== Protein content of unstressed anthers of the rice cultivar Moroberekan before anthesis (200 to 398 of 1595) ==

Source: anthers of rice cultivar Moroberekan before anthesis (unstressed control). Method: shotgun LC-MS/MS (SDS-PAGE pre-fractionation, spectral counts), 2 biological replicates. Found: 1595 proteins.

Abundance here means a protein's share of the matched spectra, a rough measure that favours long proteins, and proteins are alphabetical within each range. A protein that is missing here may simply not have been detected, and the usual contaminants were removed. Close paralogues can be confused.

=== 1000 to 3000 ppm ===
- CIN3 (Beta-fructofuranosidase, insoluble isoenzyme 3)
- FRK1 (Fructokinase-1)
- GA2OX1 (Gibberellin 2-beta-dioxygenase 1)
- GLN1-1 (Glutamine synthetase cytosolic isozyme 1-1)
- GSH1-2 (Glutamate--cysteine ligase B, chloroplastic)
- LOC_Os01g08450.1 (ras-related protein, putative, expressed)
- LOC_Os01g11230.1 (SOUL heme-binding protein, putative, expressed)
- LOC_Os01g16900.1 (dehydrogenase, putative, expressed)
- LOC_Os01g22520.2 (dihydrolipoyl dehydrogenase 1, mitochondrial precursor, putative, expressed)
- LOC_Os01g24680.1 (3-hydroxyacyl-CoA dehydrogenase, putative, expressed)
- LOC_Os02g01280.1 (T-complex protein, putative, expressed)
- LOC_Os02g06700.2 (ribosomal protein, putative, expressed)
- LOC_Os02g35039.2 (NAD dependent epimerase/dehydratase family protein, putative, expressed)
- LOC_Os03g59020 (T-complex protein, putative, expressed)
- LOC_Os04g28180.1 (ribosomal protein, putative, expressed)
- LOC_Os05g06750.1 (dihydrolipoyl dehydrogenase, mitochondrial precursor, putative, expressed)
- LOC_Os05g25310.2 (acyl-CoA synthetase protein, putative, expressed)
- LOC_Os05g40420.1 (2,3-bisphosphoglycerate-independent phosphoglycerate mutase, putative, expressed)
- LOC_Os05g49760.1 (dehydrogenase, putative, expressed)
- LOC_Os05g51530.2 (vacuolar ATP synthase subunit C, putative, expressed)
- LOC_Os06g29350.1 (myosin, putative, expressed)
- LOC_Os06g49480.2 (peptidyl-prolyl cis-trans isomerase, putative, expressed)
- LOC_Os07g22720.2 (2-oxo acid dehydrogenases acyltransferase domain containing protein, expressed)
- LOC_Os07g44660.1 (FGGY family of carbohydrate kinases, putative, expressed)
- LOC_Os07g47290.1 (xylose isomerase, putative, expressed)
- LOC_Os08g06200.1 (stomatin-like protein 2, putative, expressed)
- LOC_Os08g22864.1 (sec8 exocyst complex component specific domain containing protein, expressed)
- LOC_Os08g23740.1 (OsSub55 - Putative Subtilisin homologue, expressed)
- LOC_Os08g27840.1 (phosphoenolpyruvate carboxylase, putative, expressed)
- LOC_Os10g41480 (phospho-2-dehydro-3-deoxyheptonate aldolase, chloroplast precursor, putative, expressed)
- LOC_Os11g10980 (pyruvate kinase, putative, expressed)
- LOC_Os12g44150.1 (plasma membrane ATPase, putative, expressed)
- MDAR4 (Monodehydroascorbate reductase 4, cytosolic)
- NSF (Vesicle-fusing ATPase)
- Os03g0227000 (Coatomer subunit gamma-1)
- Os08g0536000 (Pyruvate dehydrogenase E1 component subunit beta-1, mitochondrial)
- Os12g0145700 (Pyruvate kinase 2, cytosolic)
- OSL2 (Gamma-aminobutyrate transaminase 1, mitochondrial)
- VLN2 (Villin-2)

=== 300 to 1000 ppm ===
- ACLB-1 (ATP-citrate synthase beta chain protein 1)
- ADF1 (Actin-depolymerizing factor 1)
- ADF6 (Actin-depolymerizing factor 6)
- AGD2 (Probable LL-diaminopimelate aminotransferase, chloroplastic)
- ARG1 (Arginase 1, mitochondrial)
- CATA (Catalase isozyme A)
- CLPC3 (Chaperone protein ClpC3, chloroplastic)
- CRO1 (Calreticulin)
- DHAR1 (Probable glutathione S-transferase DHAR1, cytosolic)
- DPE1 (4-alpha-glucanotransferase DPE1, chloroplastic/amyloplastic)
- EXPB10 (Expansin-B10)
- FBA2 (Fructose-bisphosphate aldolase 2, cytoplasmic)
- FBA3 (Fructose-bisphosphate aldolase 3, cytoplasmic)
- GH3.2 (Probable indole-3-acetic acid-amido synthetase GH3.2)
- GLU15 (Endoglucanase 20)
- GSH1-1 (Glutamate--cysteine ligase A, chloroplastic)
- HEMB (Delta-aminolevulinic acid dehydratase, chloroplastic)
- HXK2 (Hexokinase-2)
- IRL2 (Plant intracellular Ras-group-related LRR protein 2)
- KOB1 (Probable voltage-gated potassium channel subunit beta)
- LOC_Os01g02050.1 (phosphoenolpyruvate carboxylase, putative, expressed)
- LOC_Os01g08560.2 (DnaK family protein, putative, expressed)
- LOC_Os01g12660.1 (AAA-type ATPase family protein, putative, expressed)
- LOC_Os01g16960.2 (pyruvate kinase, putative, expressed)
- LOC_Os01g25610.1 (40S ribosomal protein S4, putative, expressed)
- LOC_Os01g53700.1 (mitochondrial-processing peptidase subunit, mitochondrial precursor, putative, expressed)
- LOC_Os01g53720.2 (expressed protein)
- LOC_Os01g55350.1 (phosphoenolpyruvate carboxylase, putative, expressed)
- LOC_Os01g62900.1 (amino acid kinase, putative, expressed)
- LOC_Os01g67134.1 (ribosomal L18p/L5e family protein, putative, expressed)
- LOC_Os01g68540.1 (rho GDP-dissociation inhibitor 1, putative, expressed)
- LOC_Os01g71230.2 (nascent polypeptide-associated complex subunit alpha-like protein 3, putative, expressed)
- LOC_Os02g01190.1 (POEI25 - Pollen Ole e I allergen and extensin family protein precursor, expressed)
- LOC_Os02g02870.1 (glycine-rich protein 2, putative, expressed)
- LOC_Os02g07490.1 (glyceraldehyde-3-phosphate dehydrogenase, putative, expressed)
- LOC_Os02g09240.1 (cytochrome P450 71D8, putative, expressed)
- LOC_Os02g10300.1 (polygalacturonase, putative, expressed)
- LOC_Os02g10520.1 (OsSub12 - Putative Subtilisin homologue, expressed)
- LOC_Os02g12800.1 (elongation factor 1-gamma, putative, expressed)
- LOC_Os02g22780.2 (T-complex protein, putative, expressed)
- LOC_Os02g30100.1 (cytochrome P450, putative, expressed)
- LOC_Os02g32120.1 (cytochrome b-c1 complex subunit Rieske, mitochondrial precursor, putative, expressed)
- LOC_Os02g38290.2 (cytochrome P450, putative, expressed)
- LOC_Os02g45530.1 (HOTHEAD precursor, putative, expressed)
- LOC_Os02g53060.1 (peptidase, T1 family, putative, expressed)
- LOC_Os02g57260.1 (3-ketoacyl-CoA thiolase, peroxisomal precursor, putative, expressed)
- LOC_Os02g58340.1 (oligopeptidase, putative, expressed)
- LOC_Os03g02960 (nascent polypeptide-associated complex subunit alpha, putative, expressed)
- LOC_Os03g10640 (calcium-transporting ATPase, plasma membrane-type, putative, expressed)
- LOC_Os03g13730 (translocase of chloroplast 34, putative, expressed)
- LOC_Os03g18570 (40S ribosomal protein S7, putative, expressed)
- LOC_Os03g21950 (fumarate hydratase, mitochondrial precursor, putative, expressed)
- LOC_Os03g42220 (T-complex protein, putative, expressed)
- LOC_Os03g50510 (threonine dehydratase biosynthetic, chloroplast precursor, putative, expressed)
- LOC_Os03g53950 (strictosidine synthase, putative, expressed)
- LOC_Os03g58050 (ribosomal protein S13p/S18e, putative, expressed)
- LOC_Os03g59220 (cytochrome b-c1 complex subunit 7, putative, expressed)
- LOC_Os03g61600 (phosphoribosylformylglycinamidine synthase, putative, expressed)
- LOC_Os04g31700.1 (methylisocitrate lyase 2, putative, expressed)
- LOC_Os04g32330.2 (dihydrolipoyllysine-residue succinyltransferase component of 2-oxoglutarate dehydrogenase complex, mitochondrial precursor, putative, expressed)
- LOC_Os04g32660.1 (cytochrome b-c1 complex subunit Rieske, mitochondrial precursor, putative, expressed)
- LOC_Os04g33150.1 (desiccation-related protein PCC13-62 precursor, putative, expressed)
- LOC_Os04g38450.1 (gamma-glutamyltranspeptidase 1 precursor, putative, expressed)
- LOC_Os04g39150.1 (pathogenesis-related Bet v I family protein, putative, expressed)
- LOC_Os04g40730.1 (oxidoreductase, short chain dehydrogenase/reductase family, putative, expressed)
- LOC_Os04g43750.2 (kinase, pfkB family, putative, expressed)
- LOC_Os05g04380.2 (peroxidase precursor, putative, expressed)
- LOC_Os05g16660.1 (WD domain, G-beta repeat domain containing protein, expressed)
- LOC_Os05g23720.1 (mitochondrial carrier protein, putative, expressed)
- LOC_Os05g23860.1 (rab GDP dissociation inhibitor alpha, putative, expressed)
- LOC_Os05g36290.1 (actin, putative, expressed)
- LOC_Os05g40740.4 (monocopper oxidase, putative, expressed)
- LOC_Os05g42190.1 (NADPH-dependent FMN reductase domain containing protein, expressed)
- LOC_Os05g47640.1 (threonine synthase, chloroplast precursor, putative, expressed)
- LOC_Os05g48240.1 (dynamin family protein, putative, expressed)
- LOC_Os05g48290.3 (T-complex protein, putative, expressed)
- LOC_Os05g49150.1 (eukaryotic translation initiation factor 3 subunit D, putative, expressed)
- LOC_Os05g49880.1 (lactate/malate dehydrogenase, putative, expressed)
- LOC_Os05g51700.2 (nucleoside diphosphate kinase, putative, expressed)
- LOC_Os06g01630.3 (2-oxo acid dehydrogenases acyltransferase domain containing protein, expressed)
- LOC_Os06g04800.1 (peptidase, T1 family, putative, expressed)
- LOC_Os06g05860.1 (6-phosphofructokinase, putative, expressed)
- LOC_Os06g06030.1 (peptidase, T1 family, putative, expressed)
- LOC_Os06g09630.1 (3-oxoacyl-synthase, putative, expressed)
- LOC_Os06g13820.1 (dynamin, putative, expressed)
- LOC_Os06g15990.1 (aldehyde dehydrogenase, putative, expressed)
- LOC_Os06g35320.1 (polygalacturonase, putative, expressed)
- LOC_Os06g45590.1 (glyceraldehyde-3-phosphate dehydrogenase, putative, expressed)
- LOC_Os06g46770.1 (ubiquitin family protein, putative, expressed)
- LOC_Os06g47320.1 (T-complex protein, putative, expressed)
- LOC_Os06g51370.1 (OsSCP38 - Putative Serine Carboxypeptidase homologue, expressed)
- LOC_Os07g09340.1 (plasma membrane ATPase, putative, expressed)
- LOC_Os07g23880.1 (glycosyl hydrolase, family 31, putative, expressed)
- LOC_Os07g31370.1 (ras-related protein, putative, expressed)
- LOC_Os07g31380.1 (NAD-dependent malic enzyme, mitochondrial precursor, putative, expressed)
- LOC_Os07g35880.1 (beta-amylase, putative, expressed)
- LOC_Os07g41150.1 (glycerophosphoryl diester phosphodiesterase family protein, putative, expressed)
- LOC_Os07g41750.2 (40S ribosomal protein S3-1, putative, expressed)
- LOC_Os07g46370.1 (WD domain, G-beta repeat domain containing protein, expressed)
- LOC_Os07g47120.1 (beta-amylase, putative, expressed)
- LOC_Os08g02690.1 (MA3 domain containing protein, expressed)
- LOC_Os08g04460.1 (NADPH-dependent FMN reductase domain containing protein, expressed)
- LOC_Os08g07720.1 (transferase family protein, putative, expressed)
- LOC_Os08g18110.1 (alpha-soluble NSF attachment protein, putative, expressed)
- LOC_Os08g21660.1 (WD domain, G-beta repeat domain containing protein, expressed)
- LOC_Os08g32920.1 (dynamin-2B, putative, expressed)
- LOC_Os08g37320.1 (expressed protein)
- LOC_Os08g43640.1 (26S proteasome non-ATPase regulatory subunit 3, putative, expressed)
- LOC_Os09g07510.1 (HEAT repeat family protein, putative, expressed)
- LOC_Os09g21210.1 (beta-glucan-binding protein 4, putative, expressed)
- LOC_Os09g23899.1 (pollen allergen Cyn d 23, putative, expressed)
- LOC_Os09g23999.1 (pollen allergen Cyn d 23, putative, expressed)
- LOC_Os09g32290.2 (FAD dependent oxidoreductase domain containing protein, expressed)
- LOC_Os09g32526.1 (peptidyl-prolyl cis-trans isomerase, FKBP-type, putative, expressed)
- LOC_Os09g32650.1 (leucyl-tRNA synthetase, cytoplasmic, putative, expressed)
- LOC_Os10g11140 (phosphoglucomutase, putative, expressed)
- LOC_Os10g35960 (NAD-dependent malic enzyme, mitochondrial precursor, putative, expressed)
- LOC_Os10g41410 (nucleoside diphosphate kinase, putative, expressed)
- LOC_Os11g01510 (ubiquitin-activating enzyme, putative, expressed)
- LOC_Os11g11710 (expressed protein)
- LOC_Os11g16350 (expressed protein)
- LOC_Os11g28610 (transporter family protein, putative, expressed)
- LOC_Os11g47350 (beta-D-xylosidase, putative, expressed)
- LOC_Os12g01520 (ubiquitin-activating enzyme, putative, expressed)
- LOC_Os12g44010 (purple acid phosphatase precursor, putative, expressed)
- MPK17 (Mitogen-activated protein kinase 17)
- OPR7 (12-oxophytodienoate reductase 7)
- Os01g0624000 (Neutral ceramidase)
- Os02g0621700 (Succinate--CoA ligase [ADP-forming] subunit beta, mitochondrial)
- Os02g0794700 (Leucine aminopeptidase 2, chloroplastic)
- Os03g0711500 (Coatomer subunit alpha-2)
- Os03g0815200 (Probable methylenetetrahydrofolate reductase (NADH))
- Os04g0656100 (Plasma membrane ATPase)
- Os05g0108800 (Cytochrome b5)
- Os05g0574000 (Phospholipase A1-II 6)
- Os06g0135900 (Probable protein transport Sec1b)
- Os06g0571400 (Elongation factor 1-gamma 3)
- Os07g0201100 (Coatomer subunit gamma-2)
- Os07g0614500 (Elongation factor 1-delta 1)
- Os07g0662500 (Elongation factor 1-beta)
- Os08g0327400 (Enoyl-[acyl-carrier-protein] reductase [NADH] 1, chloroplastic)
- Os08g0549200 (Beta-galactosidase 11)
- Os09g0127800 (Coatomer subunit alpha-3)
- Os09g0277800 (Enoyl-[acyl-carrier-protein] reductase [NADH] 2, chloroplastic)
- Os10g0323600 (Profilin-A)
- Os11g0148500 (Pyruvate kinase 1, cytosolic)
- Os11g0599500 (DEAD-box ATP-dependent RNA helicase 52C)
- PDIL2-1 (Protein disulfide isomerase-like 2-1)
- PLD1 (Phospholipase D alpha 1)
- RACK1A (Small ribosomal subunit protein RACK1z)
- RIC1 (Ras-related protein RIC1)
- RPS3A (Small ribosomal subunit protein eS1)
- RPS8 (Small ribosomal subunit protein eS8)
- SDH1 (Succinate dehydrogenase [ubiquinone] flavoprotein subunit, mitochondrial)
- SUS1 (Sucrose synthase 1)
- TCTP (Translationally-controlled tumor protein homolog)
- TPP2 (Tripeptidyl-peptidase 2)
- UGD3 (UDP-glucose 6-dehydrogenase 3)
- VLN4 (Villin-4)
- WAXY (Granule-bound starch synthase 1, chloroplastic/amyloplastic)